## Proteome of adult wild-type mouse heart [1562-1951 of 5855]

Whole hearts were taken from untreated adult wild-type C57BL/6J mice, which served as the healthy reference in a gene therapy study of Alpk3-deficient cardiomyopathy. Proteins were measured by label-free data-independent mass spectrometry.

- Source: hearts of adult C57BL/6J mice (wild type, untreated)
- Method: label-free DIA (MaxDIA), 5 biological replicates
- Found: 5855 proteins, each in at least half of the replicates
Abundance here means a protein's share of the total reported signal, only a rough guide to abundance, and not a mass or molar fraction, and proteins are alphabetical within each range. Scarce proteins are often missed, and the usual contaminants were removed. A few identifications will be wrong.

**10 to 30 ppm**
gene	protein_name
Aamdc	Mth938 domain-containing protein
Abat	4-aminobutyrate aminotransferase, mitochondrial
Abce1	ATP-binding cassette sub-family E member 1
Abracl	Costars family protein ABRACL
Acacb	Acetyl-CoA carboxylase 2
Acot7	Cytosolic acyl coenzyme A thioester hydrolase
Acp1	Low molecular weight phosphotyrosine protein phosphatase
Actbl2	Beta-actin-like protein 2
Actr1b	Beta-centractin
Acy3	N-acyl-aromatic-L-amino acid amidohydrolase (carboxylate-forming)
Adh1	Alcohol dehydrogenase 1
Ahcyl1	S-adenosylhomocysteine hydrolase-like protein 1
Akap1	A-kinase anchor protein 1, mitochondrial
Akr1a1	Aldo-keto reductase family 1 member A1
Aldh1b1	Aldehyde dehydrogenase X, mitochondrial
Aldh7a1	Alpha-aminoadipic semialdehyde dehydrogenase
Alox5	Polyunsaturated fatty acid 5-lipoxygenase
Ank3	Ankyrin-3
Anxa4	Annexin A4
Aoc3	Amine oxidase [copper-containing] 3
Ap1s2	AP-1 complex subunit sigma-2
Ap2a2	AP-2 complex subunit alpha-2
Ap2m1	AP-2 complex subunit mu
Apeh	Acylamino-acid-releasing enzyme
Apoh	Beta-2-glycoprotein 1
Aprt	Adenine phosphoribosyltransferase
Arl8b	ADP-ribosylation factor-like protein 8B
Armc1	Armadillo repeat-containing protein 1
Armt1	Damage-control phosphatase ARMT1
Arpc3	Actin-related protein 2/3 complex subunit 3
Arpc5l	Actin-related protein 2/3 complex subunit 5-like protein
Atg16l1	Autophagy-related protein 16-1
Atp6v1b2	V-type proton ATPase subunit B, brain isoform
Atp6v1d	V-type proton ATPase subunit D
Atpaf1	ATP synthase mitochondrial F1 complex assembly factor 1
Atpaf2	ATP synthase mitochondrial F1 complex assembly factor 2
Atxn2	Ataxin-2
Bag2	BAG family molecular chaperone regulator 2
Bag6	Large proline-rich protein BAG6
Banf1	Barrier-to-autointegration factor
Bcs1l	Mitochondrial chaperone BCS1
Blvra	Biliverdin reductase A
Bola1	BolA-like protein 1
Brd4	Bromodomain-containing protein 4
C1qtnf9	Complement C1q and tumor necrosis factor-related protein 9
Cab39	Calcium-binding protein 39
Cacna2d1	Voltage-dependent calcium channel subunit alpha-2/delta-1
Cald1	Caldesmon 1
Cand1	Cullin-associated NEDD8-dissociated protein 1
Capza1	F-actin-capping protein subunit alpha-1
Carhsp1	Calcium-regulated heat stable protein 1
Cars2	Probable cysteine--tRNA ligase, mitochondrial
Cav2	Caveolin-2
Cc2d1b	Coiled-coil and C2 domain-containing protein 1B
Ccdc90b	Coiled-coil domain-containing protein 90B, mitochondrial
Ccdc93	Coiled-coil domain-containing protein 93
Cdc37	Hsp90 co-chaperone Cdc37
Cdk6	Cyclin-dependent kinase 6
Cenpv	Centromere protein V
Chchd6	MICOS complex subunit Mic25
Chmp6	Charged multivesicular body protein 6
Ciapin1	Anamorsin
Cisd3	CDGSH iron-sulfur domain-containing protein 3, mitochondrial
Clic1	Chloride intracellular channel protein 1
Clic5	Chloride intracellular channel protein 5
Clip1	CAP-Gly domain-containing linker protein 1
Cluh	Clustered mitochondria protein homolog
Cmc2	COX assembly mitochondrial protein 2 homolog
Cnrip1	CB1 cannabinoid receptor-interacting protein 1
Coa7	Cytochrome c oxidase assembly factor 7
Copa	Coatomer subunit alpha
Copb1	Coatomer subunit beta
Copb2	Coatomer subunit beta'
Copg1	Coatomer subunit gamma-1
Cops2	COP9 signalosome complex subunit 2
Cops4	COP9 signalosome complex subunit 4
Cops8	COP9 signalosome complex subunit 8
Coro1a	Coronin-1A
Coro6	Coronin-6
Cpd	Carboxypeptidase D
Cpox	Oxygen-dependent coproporphyrinogen-III oxidase, mitochondrial
Crk	Adapter molecule crk
Cryz	Quinone oxidoreductase
Csk	Tyrosine-protein kinase CSK
Ctnnb1	Catenin beta-1
Cul1	Cullin-1
Cyb5r1	NADH-cytochrome b5 reductase 1
Cyp4b1	Cytochrome P450 4B1
D17h6s53e	Uncharacterized protein C6orf47 homolog
Dap3	Small ribosomal subunit protein mS29
Ddost	Dolichyl-diphosphooligosaccharide--protein glycosyltransferase 48 kDa subunit
Ddx5	Probable ATP-dependent RNA helicase DDX5
Dhodh	Dihydroorotate dehydrogenase (quinone), mitochondrial
Dhrs11	Dehydrogenase/reductase SDR family member 11
Dhx15	ATP-dependent RNA helicase DHX15
Dock6	Dedicator of cytokinesis protein 6
Dpp3	Dipeptidyl peptidase 3
Dpp9	Dipeptidyl peptidase 9
Dtna	Dystrobrevin alpha
Dync1li1	Cytoplasmic dynein 1 light intermediate chain 1
Dync1li2	Cytoplasmic dynein 1 light intermediate chain 2
Dysf	Dysferlin
Ecsit	Evolutionarily conserved signaling intermediate in Toll pathway, mitochondrial
Eepd1	Endonuclease/exonuclease/phosphatase family domain-containing protein 1
Ehbp1l1	EH domain-binding protein 1-like protein 1
Ehd3	EH domain-containing protein 3
Eif2b1	Translation initiation factor eIF2B subunit alpha
Eif3a	Eukaryotic translation initiation factor 3 subunit A
Eif3c	Eukaryotic translation initiation factor 3 subunit C
Eif3f	Eukaryotic translation initiation factor 3 subunit F
Eif3i	Eukaryotic translation initiation factor 3 subunit I
Eif4b	Eukaryotic translation initiation factor 4B
Eif5	Eukaryotic translation initiation factor 5
Eif6	Eukaryotic translation initiation factor 6
Elmo1	Engulfment and cell motility protein 1
Eloc	Elongin-C
Eml2	Echinoderm microtubule-associated protein-like 2
Epb41	Protein 4.1
Ephx1	Epoxide hydrolase 1
Esyt1	Extended synaptotagmin-1
Exoc2	Exocyst complex component 2
F2	Prothrombin
Faf2	FAS-associated factor 2
Fah	Fumarylacetoacetase
Fam114a1	Protein Noxp20
Fam136a	Protein FAM136A
Fars2	Phenylalanine--tRNA ligase, mitochondrial
Farsb	Phenylalanine--tRNA ligase beta subunit
Fbln5	Fibulin-5
Fbxo40	F-box only protein 40
Fetub	Fetuin-B
Fgf1	Fibroblast growth factor 1
Fitm1	Fat storage-inducing transmembrane protein 1
Flot2	Flotillin-2
Fmnl3	Formin-like protein 3
Fmo2	Dimethylaniline monooxygenase [N-oxide-forming] 2
Gadd45gip1	Large ribosomal subunit protein mL64
Get4	Golgi to ER traffic protein 4 homolog
Gfm2	Ribosome-releasing factor 2, mitochondrial
Ggt5	Glutathione hydrolase 5 proenzyme
Gimap4	GTPase IMAP family member 4
Gm56451	Predicted gene, 56451
Gmfb	Glia maturation factor beta
Gng12	Guanine nucleotide-binding protein G(I)/G(S)/G(O) subunit gamma-12
Gnpat	Dihydroxyacetone phosphate acyltransferase
Gpc1	Glypican-1
Gps1	COP9 signalosome complex subunit 1
Gpx3	Glutathione peroxidase 3
Grb2	Growth factor receptor-bound protein 2
Gtf2b	Transcription initiation factor IIB
H2-D1	H-2 class I histocompatibility antigen, D-B alpha chain
H2-Q10	H-2 class I histocompatibility antigen, Q10 alpha chain
Hacd1	Very-long-chain (3R)-3-hydroxyacyl-CoA dehydratase 1
Hbs1l	HBS1-like protein
Hccs	Holocytochrome c-type synthase
Hcls1	Hematopoietic lineage cell-specific protein
Hdgfl2	Hepatoma-derived growth factor-related protein 2
Heg1	Protein HEG homolog 1
Hexb	Beta-hexosaminidase subunit beta
Hmgb2	High mobility group protein B2
Hp	Haptoglobin
Hprt1	Hypoxanthine-guanine phosphoribosyltransferase
Hrg	Histidine-rich glycoprotein
Hspa1a/Hspa1b	Heat shock 70 kDa protein 1A
Hspa4l	Heat shock 70 kDa protein 4L
Ighg3	Ig gamma-3 chain C region
Igkv3-4	Ig kappa chain V-III region PC 7183
Ilf3	Interleukin enhancer-binding factor 3
Impa1	Inositol monophosphatase 1
Inmt	Indolethylamine N-methyltransferase
Inpp5a	Inositol polyphosphate-5-phosphatase A
Ipo13	Importin-13
Iqgap1	Ras GTPase-activating-like protein IQGAP1
Iscu	Iron-sulfur cluster assembly enzyme ISCU
Itih1	Inter-alpha-trypsin inhibitor heavy chain H1
Itpa	Inosine triphosphate pyrophosphatase
Kcnq1	Potassium voltage-gated channel subfamily KQT member 1
Khdrbs1	KH domain-containing, RNA-binding, signal transduction-associated protein 1
Kif1c	Kinesin-like protein KIF1C
Kif5b	Kinesin-1 heavy chain
Kpna4	Importin subunit alpha-3
Lama3	Laminin subunit alpha-3
Lamp2	Lysosome-associated membrane glycoprotein 2
Lasp1	LIM and SH3 domain protein 1
Lgals9	Galectin-9
Lims1	LIM and senescent cell antigen-like-containing domain protein 1
Lmcd1	LIM and cysteine-rich domains protein 1
Lmnb2	Lamin-B2
Loxl1	Lysyl oxidase homolog 1
Lrba	Lipopolysaccharide-responsive and beige-like anchor protein
Lrg1	Leucine-rich HEV glycoprotein
Lsm8	U6 snRNA-associated Sm-like protein LSm8
Lta4h	Leukotriene A-4 hydrolase
Macroh2a2	Core histone macro-H2A.2
Man2c1	Alpha-mannosidase 2C1
Maoa	Amine oxidase [flavin-containing] A
Map1b	Microtubule-associated protein 1B
Map3k20	Mitogen-activated protein kinase kinase kinase 20
Mapk14	Mitogen-activated protein kinase 14
Mat2b	Methionine adenosyltransferase 2 subunit beta
Matr3	Matrin-3
Mavs	Mitochondrial antiviral-signaling protein
Mcat	Malonyl-CoA-acyl carrier protein transacylase, mitochondrial
Mcur1	Mitochondrial calcium uniporter regulator 1
Metap2	Methionine aminopeptidase 2
Mgst1	Microsomal glutathione S-transferase 1
Mief1	Mitochondrial dynamics protein MID51
Mipep	Mitochondrial intermediate peptidase
Mmaa	Methylmalonic aciduria type A homolog, mitochondrial
Mpst	3-mercaptopyruvate sulfurtransferase
Mrpl4	Large ribosomal subunit protein uL4m
Mrpl47	Large ribosomal subunit protein uL29m
Mrpl50	Large ribosomal subunit protein mL50
Mrps22	Small ribosomal subunit protein mS22
Mrps23	Small ribosomal subunit protein mS23
Mrps27	Small ribosomal subunit protein mS27
Mrps35	Small ribosomal subunit protein mS35
Mrps9	Small ribosomal subunit protein uS9m
Msrb3	Methionine-R-sulfoxide reductase B3, mitochondrial
Msto1	Protein misato homolog 1
Mtch1	Mitochondrial carrier homolog 1
Mtor	Serine/threonine-protein kinase mTOR
Mvp	Major vault protein
Myl7	Myosin regulatory light chain 2, atrial isoform
Myl9	Myosin regulatory light polypeptide 9
Myo6	Unconventional myosin-VI
Naa10	N-alpha-acetyltransferase 10
Naalad2	N-acetylated-alpha-linked acidic dipeptidase 2
Nap1l1	Nucleosome assembly protein 1-like 1
Napa	Alpha-soluble NSF attachment protein
Ncam1	Neural cell adhesion molecule 1
Ncln	BOS complex subunit NCLN
Ndufaf2	NADH dehydrogenase [ubiquinone] 1 alpha subcomplex assembly factor 2
Nit1	Deaminated glutathione amidase
Nlrx1	NLR family member X1
Nmnat3	Nicotinamide/nicotinic acid mononucleotide adenylyltransferase 3
Nomo1	BOS complex subunit NOMO1
Nono	Non-POU domain-containing octamer-binding protein
Nsun4	5-cytosine rRNA methyltransferase NSUN4
Nt5dc3	5'-nucleotidase domain-containing protein 3
Ntn1	Netrin-1
Nubpl	Iron-sulfur cluster transfer protein NUBPL
Nudt2	Bis(5'-nucleosyl)-tetraphosphatase [asymmetrical]
Nudt4	Diphosphoinositol polyphosphate phosphohydrolase 2
Nudt7	Peroxisomal coenzyme A diphosphatase NUDT7
Nudt8	Mitochondrial coenzyme A diphosphatase NUDT8
Numa1	Nuclear mitotic apparatus protein 1
Oplah	5-oxoprolinase
Osbp	Oxysterol-binding protein 1
Oxsm	3-oxoacyl-[acyl-carrier-protein] synthase, mitochondrial
Oxsr1	Serine/threonine-protein kinase OSR1
P06330	Ig heavy chain V region AC38 205.12
Pa2g4	Proliferation-associated protein 2G4
Papss2	Bifunctional 3'-phosphoadenosine 5'-phosphosulfate synthase 2
Paqr4	Progestin and adipoQ receptor family member 4
Parp9	Protein mono-ADP-ribosyltransferase PARP9
Pcbd2	Pterin-4-alpha-carbinolamine dehydratase 2
Pde12	2',5'-phosphodiesterase 12
Pdia4	Protein disulfide-isomerase A4
Pfdn2	Prefoldin subunit 2
Pfn2	Profilin-2
Pigt	GPI-anchor transamidase component PIGT
Plcb3	1-phosphatidylinositol 4,5-bisphosphate phosphodiesterase beta-3
Plcg2	1-phosphatidylinositol 4,5-bisphosphate phosphodiesterase gamma-2
Pld3	5'-3' exonuclease PLD3
Pmm2	Phosphomannomutase 2
Pnp	Purine nucleoside phosphorylase
Pofut2	GDP-fucose protein O-fucosyltransferase 2
Pomgnt2	Protein O-linked-mannose beta-1,4-N-acetylglucosaminyltransferase 2
Popdc2	Popeye domain-containing protein 2
Ppfibp1	Liprin-beta-1
Ppip5k2	Inositol hexakisphosphate and diphosphoinositol-pentakisphosphate kinase
Ppm1b	Protein phosphatase 1B
Ppp1r3a	Protein phosphatase 1 regulatory subunit 3A
Ppp5c	Serine/threonine-protein phosphatase 5
Ppt1	Palmitoyl-protein thioesterase 1
Pptc7	Protein phosphatase PTC7 homolog
Prkaa2	5'-AMP-activated protein kinase catalytic subunit alpha-2
Prkag2	5'-AMP-activated protein kinase subunit gamma-2
Prmt9	Protein arginine N-methyltransferase 9
Prodh	Proline dehydrogenase 1, mitochondrial
Prps1	Ribose-phosphate pyrophosphokinase 1
Psat1	Phosphoserine aminotransferase
Psmd14	26S proteasome non-ATPase regulatory subunit 14
Psmd6	26S proteasome non-ATPase regulatory subunit 6
Ptbp1	Polypyrimidine tract-binding protein 1
Ptgds	Prostaglandin-H2 D-isomerase
Ptk2	Focal adhesion kinase 1
Pts	6-pyruvoyl tetrahydrobiopterin synthase
Pxmp2	Peroxisomal membrane protein 2
Pycard	Apoptosis-associated speck-like protein containing a CARD
Q9CWB7	Glutaredoxin-like protein C5orf63 homolog
Qsox1	Sulfhydryl oxidase 1
Rab18	Ras-related protein Rab-18
Rab21	Ras-related protein Rab-21
Rab3gap2	Rab3 GTPase-activating protein non-catalytic subunit
Rab5b	Ras-related protein Rab-5B
Rabep2	Rab GTPase-binding effector protein 2
Rad21	Double-strand-break repair protein rad21 homolog
Ralgapa1	Ral GTPase-activating protein subunit alpha-1
Rap1b	Ras-related protein Rap-1b
Rars1	Arginine--tRNA ligase, cytoplasmic
Rasgrp2	RAS guanyl-releasing protein 2
Rbbp4	Histone-binding protein RBBP4
Rbmx	RNA-binding motif protein, X chromosome
Rcn1	Reticulocalbin-1
Rhot1	Mitochondrial Rho GTPase 1
Rin3	Ras and Rab interactor 3
Rnf123	E3 ubiquitin-protein ligase RNF123
Rpl18a	Large ribosomal subunit protein eL20
Rpl27	Large ribosomal subunit protein eL27
Rpl34	Large ribosomal subunit protein eL34
Rpl35	Large ribosomal subunit protein uL29
Rpn1	Dolichyl-diphosphooligosaccharide--protein glycosyltransferase subunit 1
Rps10	Small ribosomal subunit protein eS10
Rps27/Rps27l	Small ribosomal subunit protein eS27
Rragc	Ras-related GTP-binding protein C
Rras2	Ras-related protein R-Ras2
Rtcb	RNA-splicing ligase RtcB homolog
RTRAF	RNA transcription, translation and transport factor protein
Ryr3	Ryanodine receptor 3
S100a11	Protein S100-A11
S100a13	Protein S100-A13
Sacm1l	Phosphatidylinositol-3-phosphatase SAC1
Samd4a	Protein Smaug homolog 1
Sco1	Protein SCO1 homolog, mitochondrial
Scrn2	Secernin-2
Sdcbp	Syntenin-1
Sdhaf2	Succinate dehydrogenase assembly factor 2, mitochondrial
Sdsl	Serine dehydratase-like
Sec16a	Protein transport protein Sec16A
Sec31a	Protein transport protein Sec31A
Senp7	Sentrin-specific protease 7
Septin11	Septin-11
Septin2	Septin-2
Set	Protein SET
Sf3a1	Splicing factor 3A subunit 1
Sh3kbp1	SH3 domain-containing kinase-binding protein 1
Sipa1l2	Signal-induced proliferation-associated 1-like protein 2
Sirt3	NAD-dependent protein deacetylase sirtuin-3
Skp1	S-phase kinase-associated protein 1
Slc25a19	Mitochondrial thiamine pyrophosphate carrier
Slc27a1	Long-chain fatty acid transport protein 1
Snca	Alpha-synuclein
Snrnp200	U5 small nuclear ribonucleoprotein 200 kDa helicase
Snrpd1	Small nuclear ribonucleoprotein Sm D1
Snrpd3	Small nuclear ribonucleoprotein Sm D3
Snw1	SNW domain-containing protein 1
Snx3	Sorting nexin-3
Sord	Sorbitol dehydrogenase
Srsf1	Serine/arginine-rich splicing factor 1
Srsf2	Serine/arginine-rich splicing factor 2
Srsf3	Serine/arginine-rich splicing factor 3
Ssr4	Translocon-associated protein subunit delta
Stard10	START domain-containing protein 10
Strap	Serine-threonine kinase receptor-associated protein
Sugt1	Protein SGT1 homolog
Supt5h	Transcription elongation factor SPT5
Tacc1	Transforming acidic coiled-coil-containing protein 1
Tacc2	Transforming, acidic coiled-coil containing protein 2
Tbc1d24	TBC1 domain family member 24
Tefm	Transcription elongation factor, mitochondrial
Tfrc	Transferrin receptor protein 1
Tigar	Fructose-2,6-bisphosphatase TIGAR
Timm21	Mitochondrial import inner membrane translocase subunit Tim21
Timmdc1	Complex I assembly factor TIMMDC1, mitochondrial
Tjp2	Tight junction protein 2
Tmem126a	Transmembrane protein 126A
Tmx1	Thioredoxin-related transmembrane protein 1
Tmx2	Thioredoxin-related transmembrane protein 2
Tnks1bp1	182 kDa tankyrase-1-binding protein
Tollip	Toll-interacting protein
Tom1	Target of Myb1 membrane trafficking protein
Tpp1	Tripeptidyl-peptidase 1
Tuba1c	Tubulin alpha-1C chain
Ube2m	NEDD8-conjugating enzyme Ubc12
Ubxn1	UBX domain-containing protein 1
Uchl1	Ubiquitin carboxyl-terminal hydrolase isozyme L1
Uggt1	UDP-glucose:glycoprotein glucosyltransferase 1
Uqcc2	Ubiquinol-cytochrome c reductase complex assembly factor 2
Vbp1	Prefoldin subunit 3
Vezt	Vezatin
Vps25	Vacuolar protein-sorting-associated protein 25
Vps29	Vacuolar protein sorting-associated protein 29
Vtn	Vitronectin
Vwa1	von Willebrand factor A domain-containing protein 1
Xdh	Xanthine dehydrogenase/oxidase
Xpo1	Exportin-1
Xrn2	5'-3' exoribonuclease 2
Zyx	Zyxin